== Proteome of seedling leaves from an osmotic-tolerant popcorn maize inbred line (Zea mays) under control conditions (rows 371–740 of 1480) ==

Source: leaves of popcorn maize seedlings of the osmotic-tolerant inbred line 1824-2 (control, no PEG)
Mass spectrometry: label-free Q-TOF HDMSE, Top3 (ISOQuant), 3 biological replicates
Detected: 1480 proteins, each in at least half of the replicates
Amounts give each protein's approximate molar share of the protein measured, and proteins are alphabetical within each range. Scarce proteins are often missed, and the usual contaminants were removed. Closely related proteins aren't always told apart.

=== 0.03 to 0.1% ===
A0A804LD34 (Small ribosomal subunit protein uS2); A0A804LQB7 (Enoyl-[acyl-carrier-protein] reductase); A0A804LV96 (Small ribosomal subunit protein uS4c); A0A804M2A0 (Proteasome subunit beta); A0A804MJF9 (O-methyltransferase ZRP4); A0A804MR62 (ATP synthase F1 complex delta/epsilon subunit N-terminal domain-containing protein); A0A804MVU9 (phosphoribosylformylglycinamidine cyclo-ligase); A0A804NE52 (beta-galactosidase); A0A804P6R5 (Methylenetetrahydrofolate reductase); A0A804PM63 (Uncharacterized protein); A0A804PTG0 (Dirigent protein); A0A804Q2W1 (14-3-3 domain-containing protein); A0A804Q433 (Mitochondrial-processing peptidase subunit alpha); A0A804QJX5 (3-hydroxyacyl-CoA dehydrogenase); A0A804QZ77 (3-oxoacyl-[acyl-carrier-protein] synthase); A0A804R572 (peptidylprolyl isomerase); A0A804R6C0 (NADH:ubiquinone oxidoreductase 30kDa subunit domain-containing protein).
A0A804UD01 (Small ribosomal subunit protein uS8c); AMADH1A (Aldehyde dehydrogenase domain-containing protein); Ann6 (Annexin); aoc (allene-oxide cyclase); atp4 (ATP synthase protein MI25); B4F8P6 (Malic enzyme); B6TVL4 (Calcium sensing receptor, chloroplastic); BMY1 (Beta-amylase); C4J473 (oligopeptidase A); ccoaomt1 (caffeoyl-CoA O-methyltransferase); COX2 (Cytochrome c oxidase subunit 2); CPN60II (Chaperonin CPN60-2, mitochondrial); GLG1 (Glucose-1-phosphate adenylyltransferase); gln1-3 (Glutamine synthetase); glossy8 (B-keto acyl reductase); IPP (inorganic diphosphatase); KWL1 (Kiwellin-1).
L-FNRI (Ferredoxin--NADP reductase_ chloroplastic); L-FNRII (Ferredoxin--NADP reductase_ chloroplastic); LOC100147734 (AAA+ ATPase domain-containing protein); LOC100147735 (AAA+ ATPase domain-containing protein); LOC100191165 (3-deoxy-8-phosphooctulonate synthase); LOC100191234 (diaminopimelate epimerase); LOC100191381 (RRM domain-containing protein); LOC100191408 (Heat shock 70 kDa protein_ mitochondrial); LOC100191614 (Pyruvate kinase); LOC100191713 (Uncharacterized protein); LOC100191806 (Proteasome subunit beta); LOC100191841 (Isocitrate dehydrogenase); LOC100191848 (Ras-related protein RABD2c); LOC100191862 (UDP-glucuronate decarboxylase); LOC100191900 (Glyceraldehyde-3-phosphate dehydrogenase); LOC100191947 (Proteasome subunit alpha type); LOC100192106 (Patellin-5).
LOC100192485 (Fumarylacetoacetase); LOC100192501 (acetyl-CoA C-acyltransferase); LOC100192631 (Cytochrome P450 superfamily protein); LOC100192654 (Methanethiol oxidase); LOC100192779 (Plastocyanin); LOC100192861 (Elongation factor Ts_ mitochondrial); LOC100192890 (transaldolase); LOC100193000 (Triosephosphate isomerase_ chloroplastic); LOC100193140 (Proteasome subunit alpha type); LOC100193158 (Ras-related protein RABA1f); LOC100193220 (Putative aldehyde dehydrogenase MIS1); LOC100193447 (UDP-glucuronate decarboxylase); LOC100193519 (Enoyl-[acyl-carrier-protein] reductase); LOC100193556 (Small ribosomal subunit protein uS7c); LOC100193614 (Glutamate dehydrogenase); LOC100193626 (Arginine decarboxylase); LOC100193636 (Acetyl-CoA carboxylase).
LOC100193642 (Putative glycolipid transfer protein (GLTP) family protein); LOC100193683 (Proteasome subunit alpha type); LOC100193726 (Coatomer subunit gamma); LOC100194128 (Xylose isomerase); LOC100194151 (Cytochrome c1 1 heme protein mitochondrial); LOC100194227 (Endo-1_31_4-beta-D-glucanase); LOC100194265 (40S ribosomal protein S16); LOC100194311 (Proteasome subunit beta); LOC100194345 (40S ribosomal protein S17-1); LOC100196928 (Heat shock protein 90 kDa); LOC100216729 (Chlorophyll a-b binding protein_ chloroplastic); LOC100216924 (Cytochrome b5); LOC100216946 (Guanine nucleotide-binding protein beta subunit-like protein); LOC100217047 (Ras-related protein RABB1a); LOC100217069 (Nascent polypeptide-associated complex subunit alpha-like protein 3); LOC100217128 (Isocitrate dehydrogenase); LOC100217157 (protein-synthesizing GTPase).
LOC100217188 (Heat shock protein 4); LOC100272259 (Chaperonin CPN60-like 2 mitochondrial); LOC100272368 (Heat shock protein 90-2); LOC100272371 (Isocitrate dehydrogenase); LOC100272402 (proline--tRNA ligase); LOC100272740 (Proline iminopeptidase); LOC100272769 (26S protease regulatory subunit 7 homolog A); LOC100272855 (T-complex protein 1 subunit eta); LOC100272866 (spermidine synthase); LOC100272886 (Eukaryotic translation initiation factor 3 subunit F); LOC100272888 (STI1/HOP DP domain-containing protein); LOC100272927 (inorganic diphosphatase); LOC100272932 (Germin-like protein); LOC100272983 (indole-3-glycerol-phosphate synthase); LOC100273146 (ABC transporter I family member 6 chloroplastic); LOC100273201 (KOW domain-containing protein); LOC100273217 (Alcohol dehydrogenase-like 2).
LOC100273311 (Aspartate aminotransferase); LOC100273354 (plastoquinol--plastocyanin reductase); LOC100273396 (Actin-7); LOC100273405 (Elongation factor Tu); LOC100273624 (Tropinone reductase-like protein); LOC100273684 (Importin subunit alpha); LOC100273717 (RNA helicase); LOC100273881 (Dolichyl-diphosphooligosaccharide--protein glycosyltransferase subunit 2); LOC100273973 (Protein TIC110 chloroplastic); LOC100274106 (argininosuccinate synthase); LOC100274288 (Beta-glucosidase 44); LOC100274311 (methylmalonate-semialdehyde dehydrogenase (CoA acylating)); LOC100274483 (Dihydrolipoamide acetyltransferase component of pyruvate dehydrogenase complex); LOC100274506 (3-oxoacyl-[acyl-carrier-protein] reductase); LOC100274533 (50S ribosomal protein L10 chloroplastic); LOC100274554 (Alpha-galactosidase); LOC100274559 (26S protease regulatory subunit 6A homolog A).
LOC100275940 (Nucleic acid-binding OB-fold-like protein); LOC100276369 (Aspartate aminotransferase); LOC100276755 (Stress-response A/B barrel domain-containing protein UP3); LOC100278319 (Cell division cycle protein 48); LOC100279149 (alanine transaminase); LOC100279332 (Aminomethyltransferase); LOC100279472 (E1 ubiquitin-activating enzyme); LOC100279549 (UDP-glucose 6-dehydrogenase); LOC100279871 (fumarate hydratase); LOC100279880 (AB hydrolase-1 domain-containing protein); LOC100279917 (3-oxoacyl-[acyl-carrier-protein] synthase); LOC100279930 (Succinate dehydrogenase [ubiquinone] flavoprotein subunit_ mitochondrial); LOC100279994 (Nucleosome assembly protein 1); LOC100279996 (Beta-D-xylosidase 4); LOC100280155 (Phospholipase D); LOC100280242 (Peptidase M1 family protein); LOC100280296 (glucose-6-phosphate 1-epimerase).
LOC100280467 (Putative voltage-gated potassium channel subunit beta); LOC100280473 (SAM domain family protein); LOC100280746 (60S ribosomal protein L7a); LOC100280801 (40S ribosomal protein S25); LOC100281070 (Glycosyltransferase); LOC100281315 (NAC-A/B domain-containing protein); LOC100281475 (Fasciclin-like arabinogalactan protein 7); LOC100281806 (Heat shock cognate 70 kDa protein 2); LOC100281924 (ATP synthase subunit delta chloroplastic); LOC100282105 (Proteasome subunit beta); LOC100282128 (Short chain alcohol dehydrogenase1); LOC100282190 (Pyrophosphate--fructose 6-phosphate 1-phosphotransferase subunit beta); LOC100282207 (Glyoxylate/succinic semialdehyde reductase 1); LOC100282220 (Proteasome subunit alpha type); LOC100282489 (Alternative NAD(P)H-ubiquinone oxidoreductase C1_ chloroplastic/mitochondrial); LOC100282612 (PCI domain-containing protein); LOC100282651 (Wound/stress protein).
LOC100282690 (NAD-dependent epimerase/dehydratase domain-containing protein); LOC100282748 (aldehyde dehydrogenase (NAD(+))); LOC100282760 (4-(cytidine 5'-diphospho)-2-C-methyl-D-erythritol kinase); LOC100282815 (UspA domain-containing protein); LOC100282864 (Copper chaperone); LOC100282948 (ATP citrate synthase); LOC100282980 (RRM domain-containing protein); LOC100283015 (S-methyl-5-thioribose kinase); LOC100283099 (Mitochondrial glycoprotein family protein); LOC100283201 (NAD(P)H dehydrogenase (quinone)); LOC100283288 (3-dehydroquinate synthase); LOC100283329 (Succinate--CoA ligase); LOC100283376 (3-isopropylmalate dehydrogenase); LOC100283380 (Elongation factor 1-delta 1); LOC100283417 (peptidylprolyl isomerase); LOC100283444 (aspartate--tRNA ligase); LOC100283456 (Peptidase M20 dimerisation domain-containing protein).
LOC100283531 (NADPH-protochlorophyllide oxidoreductase); LOC100283536 (HXXXD-type acyl-transferase family protein); LOC100283576 (STI1 domain-containing protein); LOC100283778 (RRM domain-containing protein); LOC100283790 (nucleoside-diphosphate kinase); LOC100283841 (Obg-like ATPase 1); LOC100283846 (CBS domain protein); LOC100283878 (Actin-7); LOC100283907 (Ribosomal protein); LOC100283919 (4-hydroxy-4-methyl-2-oxoglutarate aldolase); LOC100283929 (Jasmonate-induced protein); LOC100283947 (Calnexin); LOC100283991 (Shikimate kinase family protein); LOC100284103 (Pyruvate dehydrogenase E1 component subunit beta); LOC100284247 (Putative mitochondrial-processing peptidase subunit alpha-2 chloroplastic/mitochondrial); LOC100284286 (Succinate--CoA ligase); LOC100284305 (ADP/ATP translocase).
LOC100284319 (Abscisic acid receptor PYR1); LOC100284394 (Glutamate decarboxylase); LOC100284513 (Estradiol 17-beta-dehydrogenase 8); LOC100284590 (Patellin-5); LOC100284808 (40S ribosomal protein S26); LOC100284812 (GrpE protein homolog); LOC100284847 (Photosystem I reaction center subunit V_ chloroplastic); LOC100284862 (Putative elongation factor 1-gamma 2); LOC100284902 (Aconitase/3-isopropylmalate dehydratase large subunit alpha/beta/alpha domain-containing protein); LOC100284931 (MPBQ/MBSQ family SAM-binding methyltransferase profile domain-containing protein); LOC100285183 (Subtilisin-like protease); LOC100285201 (Aminotransferase class I/classII domain-containing protein); LOC100285211 (UDP-arabinopyranose mutase); LOC100285213 (Heat shock 70 kDa protein 14); LOC100285259 (Alpha-1_4 glucan phosphorylase); LOC100285374 (Heat shock 70 kDa protein); LOC100285398 (Beta-propeller domain of methanol dehydrogenase type).
LOC100285670 (Activator of 90 kDa heat shock protein ATPase); LOC100285843 (Probable 6-phosphogluconolactonase); LOC100286036 (Malic enzyme); LOC100304277 (Aconitate hydratase); LOC100381530 (T-complex protein 1 subunit delta); LOC100381624 (Phosphoglycerate kinase); LOC100381804 (WPP domain-containing protein); LOC100382075 (60S ribosomal protein L4-1); LOC100382103 (26S proteasome non-ATPase regulatory subunit 12 homolog B); LOC100382120 (monodehydroascorbate reductase (NADH)); LOC100382290 (Tubulin beta chain); LOC100382424 (Acyl-coenzyme A oxidase); LOC100382554 (Benzoxazinone synthesis4); LOC100382844 (Gamma carbonic anhydrase 2 mitochondrial); LOC100383121 (Ras-related protein RABG3f); LOC100383416 (Chaperone protein ClpC1 chloroplastic); LOC100383520 (glycine--tRNA ligase).
LOC100383599 (Dihydrolipoyl dehydrogenase); LOC100383971 (Chaperonin10); LOC100384351 (Coatomer subunit alpha); LOC100384492 (Tr-type G domain-containing protein); LOC100384793 (alanine transaminase); LOC100384840 (Coatomer subunit beta); LOC100501088 (GDSL esterase/lipase); LOC100501719 (Dihydrolipoyl dehydrogenase); LOC100501808 (Aspartyl protease family protein 2); LOC100501905 (Alpha-xylosidase 1); LOC100502020 (Fructose-bisphosphate aldolase); LOC100502035 (Polyadenylate-binding protein); LOC100502041 (Dirigent protein); LOC100502086 (Tubulin beta chain); LOC100502231 (Plasma membrane ATPase); LOC100856942 (Thioredoxin); LOC101202696 (Thiolase1).
LOC103626513 (TCTP domain-containing protein); LOC103627358 (glycerophosphodiester phosphodiesterase); LOC103627850 (Clu domain-containing protein); LOC103628870 (Peptidase M16C associated domain-containing protein); LOC103629543 (Photosystem II stability/assembly factor); LOC103630277 (Importin N-terminal domain-containing protein); LOC103630368 (Guanosine nucleotide diphosphate dissociation inhibitor); LOC103630689 (threonine synthase); LOC103633334 (ARM repeat superfamily protein); LOC103634652 (magnesium-protoporphyrin IX monomethyl ester (oxidative) cyclase); LOC103635265 (Methylesterase 3); LOC103635636 (40S ribosomal protein S12); LOC103636001 (RNA helicase); LOC103638381 (Formate dehydrogenase_ mitochondrial); LOC103640907 (Alanine--tRNA ligase); LOC103643996 (Aluminum induced protein with YGL and LRDR motifs); LOC103645840 (D-3-phosphoglycerate dehydrogenase).
LOC103645956 (Protein ECERIFERUM 26-like); LOC103646784 (Natterin-4); LOC103647355 (leucine--tRNA ligase); LOC103647867 (Ras-related protein RABH1e); LOC103649688 (Alba DNA/RNA-binding protein); LOC103649953 (Importin subunit alpha); LOC103650140 (Dihydrolipoyl dehydrogenase); LOC103651223 (Phosphotransferase); LOC103651370 (Ubiquitin-conjugating enzyme E2 36); LOC103652724 (Benzoxazinone synthesis3); LOC103653801 (Adenosine kinase); LOC103654781 (T-complex protein 1 subunit gamma); LOC103654920 (26S proteasome non-ATPase regulatory subunit 2 homolog); LOC107303346 (Phospholipase A1-Igamma1 chloroplastic); LOC541654 (Uncharacterized protein); LOC541714 (5-methyltetrahydropteroyltriglutamate--homocysteine S-methyltransferase); LOC541795 (Voltage-dependent anion channel protein1b).
LOC541810 (Coatomer subunit delta); LOC541919 (pyruvate decarboxylase); LOC541944 (formate--tetrahydrofolate ligase); LOC541946 (Glycine cleavage system P protein); LOC541986 (Glutathione reductase); LOC542177 (Pyruvate kinase); LOC542195 (Major latex protein 22); LOC542217 (Alpha-mannosidase); LOC542232 (Auxin-binding protein); LOC542284 (Ribosomal protein L19); LOC542285 (14-3-3-like protein); LOC542286 (anthranilate synthase); LOC542319 (acetyl-CoA carboxylase); LOC542324 (Beta-fructofuranosidase); LOC542331 (Malic enzyme); LOC542343 (Non-specific lipid-transfer protein); LOC542369 (Catalase).
LOC542420 (Calmodulin); LOC542459 (S-(hydroxymethyl)glutathione dehydrogenase); LOC542479 (phosphoenolpyruvate carboxylase); LOC542525 (chitinase); LOC542554 (Protoporphyrinogen oxidase); LOC542578 (phosphoglycerate mutase (2_3-diphosphoglycerate-independent)); LOC542583 (NADP-dependent glyceraldehyde-3-phosphate dehydrogenase); LOC542632 (Glutathione S-transferase); LOC542653 (Cupin type-1 domain-containing protein); LOC542725 (RRM domain-containing protein); LOC542734 (Glutathione S-transferase); LOC606410 (Protein disulfide-isomerase); LOC606443 (Aldehyde dehydrogenase domain-containing protein); LOC606722 (anthranilate synthase); LOC732740 (Serine/threonine-protein phosphatase 2A 65 kDa regulatory subunit A beta isoform); ndhH (NAD(P)H-quinone oxidoreductase subunit H, chloroplastic); nfa104 (Nucleosome/chromatin assembly factor A).
NFR (NADH-cytochrome b5 reductase); P06671 (Chlorophyll a-b binding protein, chloroplastic); P93805 (Phosphoglucomutase, cytoplasmic 2); PAD1 (Proteasome subunit alpha type); PBC1_0 (Proteasome subunit beta); PCNA (Proliferating cell nuclear antigen); petD (Cytochrome b6-f complex subunit 4); PHI1 (Glucose-6-phosphate isomerase, cytosolic); PIP2-3 (Aquaporin PIP2-3); PIP2-4 (Aquaporin PIP2-4); PSAH (Photosystem I reaction center subunit VI, chloroplastic); psbE (Cytochrome b559 subunit alpha); RCA1 (Ribulose bisphosphate carboxylase/oxygenase activase, chloroplastic); rf1-C1-g4 (CCT-beta); rf2c (Aldehyde dehydrogenase3); RPP1A (Large ribosomal subunit protein P1); RPP2A (Large ribosomal subunit protein P2A).
shbp1 (Sedoheptulose-1_7-bisphosphatase); STM1 (Stomatin-like protein); THI1-2 (Thiamine thiazole synthase 2, chloroplastic); vdac2 (Outer mitochondrial membrane protein porin); ZEAMMB73_Zm00001d002105 (V-type proton ATPase subunit D); ZEAMMB73_Zm00001d004646 (adenosylhomocysteinase); ZEAMMB73_Zm00001d006036 (Heat shock 70 kDa protein 9 mitochondrial); ZEAMMB73_Zm00001d006596 (Elongation factor 1-alpha); ZEAMMB73_Zm00001d007215 (26S proteasome regulatory subunit 4 homolog A); ZEAMMB73_Zm00001d008210 (Germin-like protein); ZEAMMB73_Zm00001d008757 (Eukaryotic translation initiation factor 3 subunit M); ZEAMMB73_Zm00001d009594 (Aspartic proteinase A1); ZEAMMB73_Zm00001d009967 (UDP-sulfoquinovose synthase chloroplastic); ZEAMMB73_Zm00001d016185 (Peroxidase); ZEAMMB73_Zm00001d016373 (Aminopeptidase); ZEAMMB73_Zm00001d016640 (TUDOR-SN protein 1); ZEAMMB73_Zm00001d017985 (Pyruvate dehydrogenase E1 component subunit alpha).
ZEAMMB73_Zm00001d018389 (Transmembrane 9 superfamily member); ZEAMMB73_Zm00001d018639 (alanine transaminase); ZEAMMB73_Zm00001d021721 (V-type proton ATPase subunit H); ZEAMMB73_Zm00001d021784 (Chlorophyll a-b binding protein_ chloroplastic); ZEAMMB73_Zm00001d023990 (Putative alcohol dehydrogenase superfamily protein); ZEAMMB73_Zm00001d024314 (cinnamyl-alcohol dehydrogenase); ZEAMMB73_Zm00001d026265 (26S proteasome non-ATPase regulatory subunit 1 homolog); ZEAMMB73_Zm00001d027896 (Proteasome subunit alpha type); ZEAMMB73_Zm00001d030694 (Thaumatin-like protein); ZEAMMB73_Zm00001d030895 (adenine phosphoribosyltransferase); ZEAMMB73_Zm00001d031599 (Proteasome subunit beta); ZEAMMB73_Zm00001d031621 (5'-methylthioadenosine/S-adenosylhomocysteine nucleosidase 2); ZEAMMB73_Zm00001d035095 (Calmodulin); ZEAMMB73_Zm00001d036046 (Magnesium protoporphyrin IX methyltransferase chloroplastic); ZEAMMB73_Zm00001d036371 (ATP-dependent zinc metalloprotease FTSH 5 chloroplastic); ZEAMMB73_Zm00001d037573 (USP family protein); ZEAMMB73_Zm00001d038047 (Heavy metal transport/detoxification superfamily protein).
ZEAMMB73_Zm00001d042022 (Peroxidase); ZEAMMB73_Zm00001d044250 (Carbamoyl-phosphate synthase large chain chloroplastic); ZEAMMB73_Zm00001d044315 (V-type proton ATPase subunit); ZEAMMB73_Zm00001d047789 (ATP synthase B chain); ZEAMMB73_Zm00001d048102 (Peptidase beta subunit); ZEAMMB73_Zm00001d049351 (3-hydroxyacyl-[acyl-carrier-protein] dehydratase); ZEAMMB73_Zm00001d050344 (Callose synthase 7); ZEAMMB73_Zm00001d051563 (ornithine carbamoyltransferase); ZEAMMB73_Zm00001d052651 (Xyloglucan endotransglucosylase/hydrolase); ZEAMMB73_Zm00001d052809 (Heat shock protein 90-5 chloroplastic); ZEAMMB73_Zm00001d054043 (Binding protein homolog2); Zm00014a_009262 (NAD-dependent epimerase/dehydratase domain-containing protein); Zm00014a_044478 (ATP citrate synthase).